LHX5 – LIM/homeobox protein Lhx5 in Homo sapiens

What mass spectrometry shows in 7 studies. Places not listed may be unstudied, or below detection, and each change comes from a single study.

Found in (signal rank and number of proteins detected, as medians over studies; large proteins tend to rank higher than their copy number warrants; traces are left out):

• iPSC-derived dopaminergic neurons	#3100 of 8800 (1 study)
• stem cell-derived cerebral organoids	#2600 of 5600 (1 study)
• hESC-derived organoids	#3300 of 7200 (1 study)

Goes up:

• 14 days of differentiation (PBS) vs undifferentiated, in human neural stem cells differentiated in culture for 14 days vs human neural stem cells in culture: 4-fold (n=3)
• day 3 of neuronal differentiation vs undifferentiated iPSCs, in human KOLF2.1J iPSCs differentiated into neurons in culture: quantified only in day 3 (n=5)

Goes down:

• day 17 of differentiation vs day 0, in human induced pluripotent stem cells differentiated into keratinocytes in culture: quantified only in Day 0 (n=5)

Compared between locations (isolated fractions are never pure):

• nucleus vs cytosol, in human neural stem cells: 3-fold higher (n=4)

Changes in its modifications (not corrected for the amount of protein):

• S162 phosphorylation (Q9H2C1): 1 day vs 0 min of differentiation, in human pluripotent stem cells differentiating into cerebral organoids: 1.4-fold higher (n=4)